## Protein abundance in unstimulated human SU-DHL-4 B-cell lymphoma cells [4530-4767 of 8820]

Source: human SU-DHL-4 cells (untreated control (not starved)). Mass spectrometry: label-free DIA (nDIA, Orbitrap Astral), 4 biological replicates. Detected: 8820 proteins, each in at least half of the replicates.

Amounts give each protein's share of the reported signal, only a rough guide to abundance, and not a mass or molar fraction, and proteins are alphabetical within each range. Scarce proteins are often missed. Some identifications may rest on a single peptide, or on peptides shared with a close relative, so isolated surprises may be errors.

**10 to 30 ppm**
symbol,protein
ABHD16A,Phosphatidylserine lipase ABHD16A
ACP3,Prostatic acid phosphatase
ACYP2,Acylphosphatase-2
AGGF1,Angiogenic factor with G patch and FHA domains 1
AGO3,Protein argonaute-3
AGPAT1,1-acyl-sn-glycerol-3-phosphate acyltransferase alpha
AGTRAP,Type-1 angiotensin II receptor-associated protein
AICDA,Single-stranded DNA cytosine deaminase
AKT1,RAC-alpha serine/threonine-protein kinase
ALDH7A1,Alpha-aminoadipic semialdehyde dehydrogenase
ALKBH4,Alpha-ketoglutarate-dependent dioxygenase alkB homolog 4
ANKMY2,Ankyrin repeat and MYND domain-containing protein 2
ANKS1A,Ankyrin repeat and SAM domain-containing protein 1A
ANLN,Anillin
ARFGAP3,ADP-ribosylation factor GTPase-activating protein 3
ATP6V1D,V-type proton ATPase subunit D
B4GALT1,"Beta-1,4-galactosyltransferase 1"
BAD,Bcl2-associated agonist of cell death
BAG4,BAG family molecular chaperone regulator 4
BRAT1,Integrator complex assembly factor BRAT1
BRWD1,Bromodomain and WD repeat-containing protein 1
C16orf54,Transmembrane protein C16orf54
C9orf78,Splicing factor C9orf78
CAMLG,Guided entry of tail-anchored proteins factor CAMLG
CARD9,Caspase recruitment domain-containing protein 9
CARMIL2,"Capping protein, Arp2/3 and myosin-I linker protein 2"
CASK,Peripheral plasma membrane protein CASK
CASP2,Caspase-2
CBX4,E3 SUMO-protein ligase CBX4
CCDC59,Thyroid transcription factor 1-associated protein 26
CCDC69,Coiled-coil domain-containing protein 69
CCDC71L,Coiled-coil domain-containing protein 71L
CCDC90B,"Coiled-coil domain-containing protein 90B, mitochondrial"
CCNB2,G2/mitotic-specific cyclin-B2
CDC34,Ubiquitin-conjugating enzyme E2 R1
CENPH,Centromere protein H
CENPS,Centromere protein S
CEP97,Centrosomal protein of 97 kDa
CHCHD7,Coiled-coil-helix-coiled-coil-helix domain-containing protein 7
CHID1,Chitinase domain-containing protein 1
CNBP,CCHC-type zinc finger nucleic acid binding protein
CNOT4,CCR4-NOT transcription complex subunit 4
COA1,Cytochrome c oxidase assembly factor 1 homolog
COMMD8,COMM domain-containing protein 8
CRACR2A,EF-hand calcium-binding domain-containing protein 4B
CTDNEP1,CTD nuclear envelope phosphatase 1
CYB5R4,Cytochrome b5 reductase 4
DAXX,Death domain-associated protein 6
DHX35,Probable ATP-dependent RNA helicase DHX35
DMAC2L,"ATP synthase subunit s, mitochondrial"
EBAG9,Receptor-binding cancer antigen expressed on SiSo cells
EBF2,Transcription factor COE2
ECE1,Endothelin-converting enzyme 1
ELOVL1,Very long chain fatty acid elongase 1
EMB,Embigin
ERCC3,General transcription and DNA repair factor IIH helicase/translocase subunit XPB
EVI2B,Protein EVI2B
FAM120B,Constitutive coactivator of peroxisome proliferator-activated receptor gamma
FAM20B,Glycosaminoglycan xylosylkinase
FANCD2,Fanconi anemia group D2 protein
FECH,"Ferrochelatase, mitochondrial"
FGD3,"FYVE, RhoGEF and PH domain-containing protein 3"
FIBP,Acidic fibroblast growth factor intracellular-binding protein
FOXK2,Forkhead box protein K2
FOXP1,Forkhead box protein P1
FRMD8,FERM domain-containing protein 8
FUT8,"Alpha-(1,6)-fucosyltransferase"
GAA,Lysosomal alpha-glucosidase
GATC,"Glutamyl-tRNA(Gln) amidotransferase subunit C, mitochondrial"
GCC2,GRIP and coiled-coil domain-containing protein 2
GDAP2,Ganglioside-induced differentiation-associated protein 2
GGA3,ADP-ribosylation factor-binding protein GGA3
GMEB2,Glucocorticoid modulatory element-binding protein 2
GOLGA5,Golgin subfamily A member 5
GON4L,GON-4-like protein
GPALPP1,GPALPP motifs-containing protein 1
GPATCH11,G patch domain-containing protein 11
GSTCD,Glutathione S-transferase C-terminal domain-containing protein
GTF2H4,General transcription factor IIH subunit 4
GTPBP6,Putative GTP-binding protein 6
HDAC3,Histone deacetylase 3
HIRA,Protein HIRA
HRAS,GTPase HRas
HSBP1,Heat shock factor-binding protein 1
INO80C,INO80 complex subunit C
IQSEC1,IQ motif and SEC7 domain-containing protein 1
JAK1,Tyrosine-protein kinase JAK1
JCHAIN,Immunoglobulin J chain
KDSR,3-ketodihydrosphingosine reductase
KHDC4,KH homology domain-containing protein 4
KIF14,Kinesin-like protein KIF14
KMT2A,Histone-lysine N-methyltransferase 2A
KNOP1,Lysine-rich nucleolar protein 1
KRI1,Protein KRI1 homolog
KYNU,Kynureninase
LAGE3,EKC/KEOPS complex subunit LAGE3
LCMT1,Leucine carboxyl methyltransferase 1
LETMD1,LETM1 domain-containing protein 1
LIMS2,LIM and senescent cell antigen-like-containing domain protein 2
LIX1L,LIX1-like protein
LTN1,E3 ubiquitin-protein ligase listerin
MACROD1,ADP-ribose glycohydrolase MACROD1
MAEA,E3 ubiquitin-protein transferase MAEA
MAFG,Transcription factor MafG
MAP2K4,Dual specificity mitogen-activated protein kinase kinase 4
MAP3K2,Mitogen-activated protein kinase kinase kinase 2
MAP4K2,Mitogen-activated protein kinase kinase kinase kinase 2
MAPK8,Mitogen-activated protein kinase 8
MARF1,Meiosis regulator and mRNA stability factor 1
MCOLN3,Mucolipin-3
MED12,Mediator of RNA polymerase II transcription subunit 12
MED18,Mediator of RNA polymerase II transcription subunit 18
MMP24OS,Protein MMP24OS
MNAT1,CDK-activating kinase assembly factor MAT1
MOB1A,MOB kinase activator 1A
MOB2,MOB kinase activator 2
MOCS2,Molybdopterin synthase catalytic subunit
MT-ND1,NADH-ubiquinone oxidoreductase chain 1
NAF1,H/ACA ribonucleoprotein complex non-core subunit NAF1
NAXD,ATP-dependent (S)-NAD(P)H-hydrate dehydratase
NCKAP1,Nck-associated protein 1
NFATC3,"Nuclear factor of activated T-cells, cytoplasmic 3"
NFKBIA,NF-kappa-B inhibitor alpha
NOL8,Nucleolar protein 8
NPC2,NPC intracellular cholesterol transporter 2
NRDE2,Nuclear exosome regulator NRDE2
NRGN,Neurogranin
NSMAF,Protein FAN
NSMCE2,E3 SUMO-protein ligase NSE2
NUDT4,Diphosphoinositol polyphosphate phosphohydrolase 2
NUMBL,Numb-like protein
NYNRIN,Protein NYNRIN
OTULINL,Inactive ubiquitin thioesterase OTULINL
OXSM,"3-oxoacyl-[acyl-carrier-protein] synthase, mitochondrial"
P2RY8,S-geranylgeranyl-glutathione receptor P2RY8
PANK3,Pantothenate kinase 3
PAXIP1,PAX-interacting protein 1
PDCD2,Programmed cell death protein 2
PGM2L1,"Glucose 1,6-bisphosphate synthase"
PHC3,Polyhomeotic-like protein 3
PIK3CG,"Phosphatidylinositol 4,5-bisphosphate 3-kinase catalytic subunit gamma isoform"
PLCB3,"1-phosphatidylinositol 4,5-bisphosphate phosphodiesterase beta-3"
POFUT2,GDP-fucose protein O-fucosyltransferase 2
POLE,DNA polymerase epsilon catalytic subunit A
POLR2F,"DNA-directed RNA polymerases I, II, and III subunit RPABC2"
POLR2J,DNA-directed RNA polymerase II subunit RPB11-a
POLR3D,DNA-directed RNA polymerase III subunit RPC4
PPP1R11,E3 ubiquitin-protein ligase PPP1R11
PRPF39,Pre-mRNA-processing factor 39
PTPRJ,Receptor-type tyrosine-protein phosphatase eta
PXMP4,Peroxisomal membrane protein 4
PXN,Paxillin
QPCTL,Glutaminyl-peptide cyclotransferase-like protein
RAD51AP1,RAD51-associated protein 1
RALBP1,RalA-binding protein 1
RBBP9,Serine hydrolase RBBP9
RELB,Transcription factor RelB
RELCH,RAB11-binding protein RELCH
RERE,Arginine-glutamic acid dipeptide repeats protein
RFXAP,Regulatory factor X-associated protein
RGS3,Regulator of G-protein signaling 3
RINT1,RAD50-interacting protein 1
RIPK3,Receptor-interacting serine/threonine-protein kinase 3
SAMD9,Sterile alpha motif domain-containing protein 9
SAMD9L,Sterile alpha motif domain-containing protein 9-like
SAP30,Histone deacetylase complex subunit SAP30
SCO2,"Protein SCO2 homolog, mitochondrial"
SETD3,Actin-histidine N-methyltransferase
SETDB1,Histone-lysine N-methyltransferase SETDB1
SFT2D1,Vesicle transport protein SFT2A
SHC3,SHC-transforming protein 3
SHKBP1,SH3KBP1-binding protein 1
SIPA1L3,Signal-induced proliferation-associated 1-like protein 3
SLBP,Histone RNA hairpin-binding protein
SLC12A4,Solute carrier family 12 member 4
SLC16A3,Monocarboxylate transporter 4
SLC25A40,Mitochondrial glutathione transporter SLC25A40
SLC30A7,Zinc transporter 7
SLC38A1,Sodium-coupled neutral amino acid symporter 1
SLC39A11,Zinc transporter ZIP11
SLC52A2,"Solute carrier family 52, riboflavin transporter, member 2"
SMAP1,Stromal membrane-associated protein 1
SNCB,Beta-synuclein
SP100,Nuclear autoantigen Sp-100
SPG7,Mitochondrial inner membrane m-AAA protease component paraplegin
SRCAP,Helicase SRCAP
SSBP2,Single-stranded DNA-binding protein 2
SSNA1,Microtubule nucleation factor SSNA1
STAMBPL1,AMSH-like protease
STEEP1,STING ER exit protein
STX18,Syntaxin-18
TAF1L,Transcription initiation factor TFIID subunit 1-like
TAF5,Transcription initiation factor TFIID subunit 5
TAF8,Transcription initiation factor TFIID subunit 8
TANGO2,Transport and Golgi organization protein 2 homolog
TANK,TRAF family member-associated NF-kappa-B activator
TBC1D17,TBC1 domain family member 17
TCF12,Transcription factor 12
TESC,Calcineurin B homologous protein 3
TEX30,Testis-expressed protein 30
TGFBRAP1,Transforming growth factor-beta receptor-associated protein 1
TGM2,Protein-glutamine gamma-glutamyltransferase 2
TLE5,TLE family member 5
TLK2,Serine/threonine-protein kinase tousled-like 2
TMEM201,Transmembrane protein 201
TMEM87A,Transmembrane protein 87A
TMUB1,Transmembrane and ubiquitin-like domain-containing protein 1
TNFRSF13C,Tumor necrosis factor receptor superfamily member 13C
TOM1,Target of Myb1 membrane trafficking protein
TRAPPC6B,Trafficking protein particle complex subunit 6B
TRIM65,E3 ubiquitin-protein ligase TRIM65
TRPT1,tRNA 2'-phosphotransferase 1
TTC19,"Tetratricopeptide repeat protein 19, mitochondrial"
TUSC2,Tumor suppressor candidate 2
TUT1,Speckle targeted PIP5K1A-regulated poly(A) polymerase
TUT7,Terminal uridylyltransferase 7
UCKL1,Uridine-cytidine kinase-like 1
UFSP2,Ufm1-specific protease 2
UNK,RING finger protein unkempt homolog
UTP23,rRNA-processing protein UTP23 homolog
UVRAG,UV radiation resistance-associated gene protein
VAMP2,Vesicle-associated membrane protein 2
VPS26B,Vacuolar protein sorting-associated protein 26B
VPS39,Vam6/Vps39-like protein
WARS2,"Tryptophan--tRNA ligase, mitochondrial"
WDR47,WD repeat-containing protein 47
WDR62,WD repeat-containing protein 62
WEE1,Wee1-like protein kinase
ZC3H12D,Probable ribonuclease ZC3H12D
ZC3H7A,Zinc finger CCCH domain-containing protein 7A
ZDHHC5,Palmitoyltransferase ZDHHC5
ZFAND1,AN1-type zinc finger protein 1
ZFC3H1,Zinc finger C3H1 domain-containing protein
ZFP91,E3 ubiquitin-protein ligase ZFP91
ZNF185,Zinc finger protein 185
ZNF384,Zinc finger protein 384
ZNF609,Zinc finger protein 609
ZNRF2,E3 ubiquitin-protein ligase ZNRF2